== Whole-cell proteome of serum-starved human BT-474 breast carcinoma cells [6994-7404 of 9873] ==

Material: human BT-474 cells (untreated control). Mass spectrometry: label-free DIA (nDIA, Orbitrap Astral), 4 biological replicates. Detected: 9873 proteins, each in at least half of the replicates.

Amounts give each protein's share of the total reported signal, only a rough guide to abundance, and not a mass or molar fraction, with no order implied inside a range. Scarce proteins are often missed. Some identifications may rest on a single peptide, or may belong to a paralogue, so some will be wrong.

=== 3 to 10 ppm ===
Gene name	Protein name
AASS	Alpha-aminoadipic semialdehyde synthase, mitochondrial
ABRAXAS1	BRCA1-A complex subunit Abraxas 1
ABTB3	Ankyrin repeat- and BTB/POZ domain-containing protein 3
ACSM3	Acyl-coenzyme A synthetase ACSM3, mitochondrial
ADARB1	Double-stranded RNA-specific editase 1
ADAT1	tRNA-specific adenosine deaminase 1
ADGRL1	Adhesion G protein-coupled receptor L1
ADSS1	Adenylosuccinate synthetase isozyme 1
AFG1L	AFG1-like ATPase
AGO3	Protein argonaute-3
AKR1B10	Aldo-keto reductase family 1 member B10
ALKBH7	Alpha-ketoglutarate-dependent dioxygenase alkB homolog 7, mitochondrial
ALKBH8	tRNA (carboxymethyluridine(34)-5-O)-methyltransferase ALKBH8
ALS2	Alsin
AMOTL2	Angiomotin-like protein 2
ANAPC16	Anaphase-promoting complex subunit 16
ANKRD10	Ankyrin repeat domain-containing protein 10
ANKRD16	Ankyrin repeat domain-containing protein 16
ANKRD26	Ankyrin repeat domain-containing protein 26
ANKRD49	Ankyrin repeat domain-containing protein 49
APBA2	Amyloid-beta A4 precursor protein-binding family A member 2
APBB2	Amyloid beta precursor protein binding family B member 2
ARHGAP42	Rho GTPase-activating protein 42
ARNT	Aryl hydrocarbon receptor nuclear translocator
ATG12	Ubiquitin-like protein ATG12
ATRIP	ATR-interacting protein
ATXN1L	Ataxin-1-like
B3GNT2	N-acetyllactosaminide beta-1,3-N-acetylglucosaminyltransferase 2
B4GALT4	Beta-1,4-galactosyltransferase 4
BAZ2B	Bromodomain adjacent to zinc finger domain protein 2B
BCL2L12	Bcl-2-like protein 12
BCORL1	BCL-6 corepressor-like protein 1
BICRA	BRD4-interacting chromatin-remodeling complex-associated protein
C3	Complement C3
C6orf120	UPF0669 protein C6orf120
C9orf72	Guanine nucleotide exchange factor C9orf72
CACFD1	Calcium channel flower homolog
CAMK1D	Calcium/calmodulin-dependent protein kinase type 1D
CASP4	Caspase-4
CASP9	Caspase-9
CASTOR1	Cytosolic arginine sensor for mTORC1 subunit 1
CBFA2T3	Protein CBFA2T3
CBX6	Chromobox protein homolog 6
CCDC126	Coiled-coil domain-containing protein 126
CCDC88A	Girdin
CCDC9B	Coiled-coil domain-containing protein 9B
CCNDBP1	Cyclin-D1-binding protein 1
CCNT2	Cyclin-T2
CCPG1	Cell cycle progression protein 1
CDC25C	M-phase inducer phosphatase 3
CDK19	Cyclin-dependent kinase 19
CDKN2A	Cyclin-dependent kinase inhibitor 2A
CDKN2C	Cyclin-dependent kinase 4 inhibitor C
CDYL2	Chromodomain Y-like protein 2
CENPE	Centromere-associated protein E
CENPL	Centromere protein L
CENPQ	Centromere protein Q
CEP135	Centrosomal protein of 135 kDa
CEP15	Centrosomal protein 15
CEP78	Centrosomal protein of 78 kDa
CEP85	Centrosomal protein of 85 kDa
CERCAM	Inactive glycosyltransferase 25 family member 3
CGNL1	Cingulin-like protein 1
CHCHD4	Mitochondrial intermembrane space import and assembly protein 40
CHD6	Chromodomain-helicase-DNA-binding protein 6
CHFR	E3 ubiquitin-protein ligase CHFR
CHKB	Choline/ethanolamine kinase
CHN1	N-chimaerin
CLIC3	Chloride intracellular channel protein 3
CLN5	Bis(monoacylglycero)phosphate synthase CLN5
CLSPN	Claspin
CMPK2	UMP-CMP kinase 2, mitochondrial
CNEP1R1	Nuclear envelope phosphatase-regulatory subunit 1
CNK3/IPCEF1	CNK3/IPCEF1 fusion protein
CNST	Consortin
COL6A2	Collagen alpha-2(VI) chain
COLEC12	Collectin-12
COQ2	4-hydroxybenzoate polyprenyltransferase, mitochondrial
CORO6	Coronin-6
CRCP	DNA-directed RNA polymerase III subunit RPC9
CSAD	Cysteine sulfinic acid decarboxylase
CUX2	Homeobox protein cut-like 2
CYB561	Transmembrane ascorbate-dependent reductase CYB561
CYLD	Ubiquitin carboxyl-terminal hydrolase CYLD
CYP2J2	Cytochrome P450 2J2
CYP4F11	Cytochrome P450 4F11
DBNDD1	Dysbindin domain-containing protein 1
DDX11	ATP-dependent DNA helicase DDX11
DDX12P	Putative ATP-dependent DNA helicase DDX12
DEGS1	Sphingolipid delta(4)-desaturase DES1
DENND10	DENN domain-containing protein 10
DENND2D	DENN domain-containing protein 2D
DEPTOR	DEP domain-containing mTOR-interacting protein
DGKD	Diacylglycerol kinase delta
DNAJB4	DnaJ homolog subfamily B member 4
DNAJC15	DnaJ homolog subfamily C member 15
DNAJC28	DnaJ homolog subfamily C member 28
DNAJC30	DnaJ homolog subfamily C member 30, mitochondrial
DOP1A	Protein DOP1A
DTD2	D-aminoacyl-tRNA deacylase 2
DUSP14	Dual specificity protein phosphatase 14
DUSP16	Dual specificity protein phosphatase 16
DUSP22	Dual specificity protein phosphatase 22
EEF1AKMT2	EEF1A lysine methyltransferase 2
EEIG1	Early estrogen-induced gene 1 protein
EFNB2	Ephrin-B2
EIF2D	Eukaryotic translation initiation factor 2D
EIF4EBP2	Eukaryotic translation initiation factor 4E-binding protein 2
ENPP4	Bis(5'-adenosyl)-triphosphatase ENPP4
EPC1	Enhancer of polycomb homolog 1
ESPL1	Separin
EXT1	Exostosin-1
FAM110C	Protein FAM110C
FAM169A	Soluble lamin-associated protein of 75 kDa
FAM193A	Protein FAM193A
FAM20C	Extracellular serine/threonine protein kinase FAM20C
FAR2	Fatty acyl-CoA reductase 2
FBRS	Probable fibrosin-1
FBXL15	F-box/LRR-repeat protein 15
FBXL19	F-box/LRR-repeat protein 19
FBXL8	F-box/LRR-repeat protein 8
FBXW2	F-box/WD repeat-containing protein 2
FBXW9	F-box/WD repeat-containing protein 9
FCHSD2	F-BAR and double SH3 domains protein 2
FDX2	Ferredoxin-2, mitochondrial
FHIT	Bis(5'-adenosyl)-triphosphatase
FHL3	Four and a half LIM domains protein 3
FKBPL	FK506-binding protein-like
FKRP	Ribitol 5-phosphate transferase FKRP
FOSL2	Fos-related antigen 2
FRMD4A	FERM domain-containing protein 4A
G2E3	G2/M phase-specific E3 ubiquitin-protein ligase
GAS2L1	GAS2-like protein 1
GATA2	Endothelial transcription factor GATA-2
GDE1	Glycerophosphodiester phosphodiesterase 1
GDPGP1	GDP-D-glucose phosphorylase 1
GGNBP2	Gametogenetin-binding protein 2
GHDC	GH3 domain-containing protein
GLCCI1	Glucocorticoid-induced transcript 1 protein
GNPTG	N-acetylglucosamine-1-phosphotransferase subunit gamma
GORAB	RAB6-interacting golgin
GPAM	Glycerol-3-phosphate acyltransferase 1, mitochondrial
GPC6	Glypican-6
GPR137	Integral membrane protein GPR137
GPR39	G-protein coupled receptor 39
GPSM1	G-protein-signaling modulator 1
GRAMD2B	GRAM domain-containing protein 2B
GREP1	Glycine-rich extracellular protein 1
GTF2H5	General transcription factor IIH subunit 5
GTF3C6	General transcription factor 3C polypeptide 6
GULP1	PTB domain-containing engulfment adapter protein 1
HAUS2	HAUS augmin-like complex subunit 2
HERC3	Probable E3 ubiquitin-protein ligase HERC3
HESX1	Homeobox expressed in ES cells 1
HJURP	Holliday junction recognition protein
HOXB13	Homeobox protein Hox-B13
HOXB7	Homeobox protein Hox-B7
HS6ST2	Heparan-sulfate 6-O-sulfotransferase 2
HSP90AA4P	Putative heat shock protein HSP 90-alpha A4
HSP90AB4P	Putative heat shock protein HSP 90-beta 4
HSPA6	Heat shock 70 kDa protein 6
HTRA1	Serine protease HTRA1
ICE2	Little elongation complex subunit 2
IFIH1	Interferon-induced helicase C domain-containing protein 1
IFRD2	Interferon-related developmental regulator 2
IFT20	Intraflagellar transport protein 20 homolog
IKZF5	Zinc finger protein Pegasus
INPP1	Inositol polyphosphate 1-phosphatase
INPP5B	Type II inositol 1,4,5-trisphosphate 5-phosphatase
INPP5D	Phosphatidylinositol 3,4,5-trisphosphate 5-phosphatase 1
ITPR1	Inositol 1,4,5-trisphosphate-gated calcium channel ITPR1
JADE3	Protein Jade-3
JPH1	Junctophilin-1
KANSL3	KAT8 regulatory NSL complex subunit 3
KCNMA1	Calcium-activated potassium channel subunit alpha-1
KCTD3	BTB/POZ domain-containing protein KCTD3
KIAA0930	Uncharacterized protein KIAA0930
KIF18A	Kinesin-like protein KIF18A
KLF5	Krueppel-like factor 5
KPTN	KICSTOR complex protein kaptin
KRT10	Keratin, type I cytoskeletal 10
KRT2	Keratin, type II cytoskeletal 2 epidermal
KRT9	Keratin, type I cytoskeletal 9
KYAT1	Kynurenine--oxoglutarate transaminase 1
L3MBTL2	Lethal(3)malignant brain tumor-like protein 2
L3MBTL3	Lethal(3)malignant brain tumor-like protein 3
LAMB2	Laminin subunit beta-2
LARGE2	Xylosyl- and glucuronyltransferase LARGE2
LIG4	DNA ligase 4
LIN52	Protein lin-52 homolog
LRIG1	Leucine-rich repeats and immunoglobulin-like domains protein 1
LSM11	U7 snRNA-associated Sm-like protein LSm11
MAFG	Transcription factor MafG
MAGI1	Membrane-associated guanylate kinase, WW and PDZ domain-containing protein 1
MAML1	Mastermind-like protein 1
MAPK12	Mitogen-activated protein kinase 12
MCM9	DNA helicase MCM9
MCRIP2	MAPK regulated corepressor interacting protein 2
MCTS2	Malignant T-cell-amplified sequence 2
MED7	Mediator of RNA polymerase II transcription subunit 7
MELK	Maternal embryonic leucine zipper kinase
MET	Hepatocyte growth factor receptor
METTL15P1	Putative methyltransferase-like protein 15P1
MICOS10	MICOS complex subunit MIC10
MID1IP1	Mid1-interacting protein 1
MKNK1	MAP kinase-interacting serine/threonine-protein kinase 1
MNT	Max-binding protein MNT
MPPED2	Metallophosphoesterase MPPED2
MPV17	Mitochondrial inner membrane protein Mpv17
MREG	Melanoregulin
MRNIP	MRN complex-interacting protein
MSX2	Homeobox protein MSX-2
MTCL1	Microtubule cross-linking factor 1
MTFR2	Mitochondrial fission regulator 2
MTMR7	Phosphatidylinositol-3-phosphate phosphatase MTMR7
MTRR	Methionine synthase reductase
MYORG	Myogenesis-regulating glycosidase
NATD1	Protein NATD1
NCOA4	Nuclear receptor coactivator 4
NECTIN1	Nectin-1
NET1	Neuroepithelial cell-transforming gene 1 protein
NFXL1	NF-X1-type zinc finger protein NFXL1
NIPSNAP3B	Protein NipSnap homolog 3B
NKIRAS1	NF-kappa-B inhibitor-interacting Ras-like protein 1
NOTCH1	Neurogenic locus notch homolog protein 1
NPAT	Protein NPAT
NPR3	Atrial natriuretic peptide receptor 3
NR1H2	Oxysterols receptor LXR-beta
NSUN6	tRNA (cytosine(72)-C(5))-methyltransferase NSUN6
NUDT14	Uridine diphosphate glucose pyrophosphatase NUDT14
NUDT6	Nucleoside diphosphate-linked moiety X motif 6
NUFIP1	FMR1-interacting protein NUFIP1
NXN	Nucleoredoxin
OGFOD2	2-oxoglutarate and iron-dependent oxygenase domain-containing protein 2
OIP5	Protein Mis18-beta
PALMD	Palmdelphin
PAN3	PAN2-PAN3 deadenylation complex subunit PAN3
PASK	PAS domain-containing serine/threonine-protein kinase
PCDH1	Protocadherin-1
PCP4	Calmodulin regulator protein PCP4
PDSS1	All trans-polyprenyl-diphosphate synthase PDSS1
PDZD8	PDZ domain-containing protein 8
PDZRN3	E3 ubiquitin-protein ligase PDZRN3
PEAK1	Inactive tyrosine-protein kinase PEAK1
PET100	Protein PET100 homolog, mitochondrial
PEX26	Peroxisome assembly protein 26
PHETA1	Sesquipedalian-1
PHF20L1	PHD finger protein 20-like protein 1
PHLDA3	Pleckstrin homology-like domain family A member 3
PHLDB1	Pleckstrin homology-like domain family B member 1
PHOSPHO1	Phosphoethanolamine/phosphocholine phosphatase
PIAS1	E3 SUMO-protein ligase PIAS1
PIK3CG	Phosphatidylinositol 4,5-bisphosphate 3-kinase catalytic subunit gamma isoform
PIKFYVE	1-phosphatidylinositol 3-phosphate 5-kinase
PKIB	cAMP-dependent protein kinase inhibitor beta
PKN3	Serine/threonine-protein kinase N3
PLEKHA2	Pleckstrin homology domain-containing family A member 2
PLIN2	Perilipin-2
PMEPA1	Protein TMEPAI
POLR1H	DNA-directed RNA polymerase I subunit RPA12
POMT1	Protein O-mannosyl-transferase 1
PPARD	Peroxisome proliferator-activated receptor delta
PPM1D	Protein phosphatase 1D
PPP1R16A	Protein phosphatase 1 regulatory subunit 16A
PRDM2	PR domain zinc finger protein 2
PRKAB2	5'-AMP-activated protein kinase subunit beta-2
PROSER2	Proline and serine-rich protein 2
PRR15L	Proline-rich protein 15-like protein
PRR5	Proline-rich protein 5
PSD4	PH and SEC7 domain-containing protein 4
PSEN1	Presenilin-1
PUSL1	tRNA pseudouridine synthase-like 1
QSER1	Glutamine and serine-rich protein 1
RAB11A	Ras-related protein Rab-11A
RAB20	Ras-related protein Rab-20
RAB40C	Ras-related protein Rab-40C
RAB5IF	GEL complex subunit OPTI
RAD17	Cell cycle checkpoint protein RAD17
RAD54B	DNA repair and recombination protein RAD54B
RAD54L2	Helicase ARIP4
RASSF8	Ras association domain-containing protein 8
RBMS2	RNA-binding motif, single-stranded-interacting protein 2
REST	RE1-silencing transcription factor
RGP1	RAB6A-GEF complex partner protein 2
RHBDD3	Rhomboid domain-containing protein 3
RHBDF2	Inactive rhomboid protein 2
RHOD	Rho-related GTP-binding protein RhoD
RHPN1	Rhophilin-1
RILP	Rab-interacting lysosomal protein
RLIG1	RNA ligase 1
RPAP2	Putative RNA polymerase II subunit B1 CTD phosphatase RPAP2
RUFY3	Protein RUFY3
RXYLT1	Ribitol-5-phosphate xylosyltransferase 1
SASH1	SAM and SH3 domain-containing protein 1
SCIN	Scinderin
SEC14L1	SEC14-like protein 1
SECISBP2L	Selenocysteine insertion sequence-binding protein 2-like
SELENON	Selenoprotein N
SESN1	Sestrin-1
SETD1B	Histone-lysine N-methyltransferase SETD1B
SH3BP5L	SH3 domain-binding protein 5-like
SHC3	SHC-transforming protein 3
SHISA2	Protein shisa-2 homolog
SIAH1	E3 ubiquitin-protein ligase SIAH1
SIX4	Homeobox protein SIX4
SLC15A4	Solute carrier family 15 member 4
SLC19A2	Thiamine transporter 1
SLC25A35	Solute carrier family 25 member 35
SLC25A46	Mitochondrial outer membrane protein SLC25A46
SLC27A5	Long-chain fatty acid transport protein 5
SLC35B3	Adenosine 3'-phospho 5'-phosphosulfate transporter 2
SLC35B4	Nucleotide sugar transporter SLC35B4
SLC35C2	Solute carrier family 35 member C2
SLC5A3	Sodium/myo-inositol cotransporter
SMIM1	Small integral membrane protein 1
SMIM15	Small integral membrane protein 15
SMYD2	N-lysine methyltransferase SMYD2
SNAPC2	snRNA-activating protein complex subunit 2
SNUPN	Snurportin-1
SNX19	Sorting nexin-19
SNX25	Sorting nexin-25
SOX13	Transcription factor SOX-13
SOX9	Transcription factor SOX-9
SPA17	Sperm surface protein Sp17
SPHK2	Sphingosine kinase 2
SPTA1	Spectrin alpha chain, erythrocytic 1
SPTB	Spectrin beta chain, erythrocytic
SPTLC3	Serine palmitoyltransferase 3
SPTSSB	Serine palmitoyltransferase small subunit B
ST6GAL1	Beta-galactoside alpha-2,6-sialyltransferase 1
ST6GALNAC2	Alpha-N-acetylgalactosaminide alpha-2,6-sialyltransferase 2
STIM2	Stromal interaction molecule 2
STK17B	Serine/threonine-protein kinase 17B
STYX	Serine/threonine/tyrosine-interacting protein
SUCO	SUN domain-containing ossification factor
SULF2	Extracellular sulfatase Sulf-2
SUMO3	Small ubiquitin-related modifier 3
SYBU	Syntabulin
TADA2B	Transcriptional adapter 2-beta
TAF1	Transcription initiation factor TFIID subunit 1
TBC1D30	TBC1 domain family member 30
TBC1D8	TBC1 domain family member 8
TC2N	Tandem C2 domains nuclear protein
TCF3	Transcription factor E2-alpha
TCIRG1	V-type proton ATPase 116 kDa subunit a 3
TFPT	TCF3 fusion partner
THAP4	Peroxynitrite isomerase THAP4
THNSL2	Threonine synthase-like 2
TICRR	Treslin
TINF2	TERF1-interacting nuclear factor 2
TMEM175	Endosomal/lysosomal proton channel TMEM175
TMEM259	Membralin
TMEM38B	Trimeric intracellular cation channel type B
TNC	Tenascin
TRAF3IP2	E3 ubiquitin ligase TRAF3IP2
TRAF4	TNF receptor-associated factor 4
TRIM13	E3 ubiquitin-protein ligase TRIM13
TRIM14	Tripartite motif-containing protein 14
TRIM34	E3 ubiquitin-protein ligase TRIM34
TRIM36	E3 ubiquitin-protein ligase TRIM36
TRIM72	Tripartite motif-containing protein 72
TRMT10A	tRNA methyltransferase 10 homolog A
TRMT13	tRNA:m(4)X modification enzyme TRM13 homolog
TRPC5	Short transient receptor potential channel 5
TSC22D3	TSC22 domain family protein 3
TSEN2	tRNA-splicing endonuclease subunit Sen2
TSPAN8	Tetraspanin-8
TTC28	Tetratricopeptide repeat protein 28
TTC7A	Tetratricopeptide repeat protein 7A
TTC9	Tetratricopeptide repeat protein 9A
TTYH3	Protein tweety homolog 3
TULP3	Tubby-related protein 3
TUT4	Terminal uridylyltransferase 4
TYMP	Thymidine phosphorylase
UBE2F	NEDD8-conjugating enzyme UBE2F
UBN1	Ubinuclein-1
UBN2	Ubinuclein-2
USB1	U6 snRNA phosphodiesterase 1
USF2	Upstream stimulatory factor 2
USP25	Ubiquitin carboxyl-terminal hydrolase 25
USP42	Ubiquitin carboxyl-terminal hydrolase 42
USP43	Ubiquitin carboxyl-terminal hydrolase 43
USP54	Ubiquitin carboxyl-terminal hydrolase 54
VHL	von Hippel-Lindau disease tumor suppressor
VWA5B2	von Willebrand factor A domain-containing protein 5B2
WASH6P	WAS protein family homolog 6
WASHC2C	WASH complex subunit 2C
WBP4	WW domain-binding protein 4
WDR41	WD repeat-containing protein 41
WNK2	Serine/threonine-protein kinase WNK2
WWC2	Protein WWC2
WWP2	NEDD4-like E3 ubiquitin-protein ligase WWP2
YIPF1	Protein YIPF1
ZBTB11	Zinc finger and BTB domain-containing protein 11
ZBTB2	Zinc finger and BTB domain-containing protein 2
ZBTB38	Zinc finger and BTB domain-containing protein 38
ZBTB7C	Zinc finger and BTB domain-containing protein 7C
ZCCHC17	Zinc finger CCHC domain-containing protein 17
ZFYVE26	Zinc finger FYVE domain-containing protein 26
ZMYND11	Zinc finger MYND domain-containing protein 11
ZNF131	Zinc finger protein 131
ZNF219	Zinc finger protein 219
ZNF407	Zinc finger protein 407
ZNF444	Zinc finger protein 444
ZNF451	E3 SUMO-protein ligase ZNF451
ZNF627	Zinc finger protein 627
ZNF649	Zinc finger protein 649
ZNF652	Zinc finger protein 652
ZNF771	Zinc finger protein 771
ZNF777	Zinc finger protein 777
ZNF827	Zinc finger protein 827